Title: H671_5g15090, E3 ubiquitin-protein ligase, Cricetulus griseus

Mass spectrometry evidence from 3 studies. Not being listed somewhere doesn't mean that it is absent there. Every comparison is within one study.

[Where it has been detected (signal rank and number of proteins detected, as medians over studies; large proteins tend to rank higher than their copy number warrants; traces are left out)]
• CHO-K1 cells — rank 1400 of 4400 (3 studies, 710 to 1400)
• CHO-K1GS cells — rank 3100 of 4700 (1 study)

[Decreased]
• stationary phase (168 h) vs exponential growth phase (96 h), in non-antibody-producing CHO-K1GS cells grown in shake-flask culture: 2x (n=4)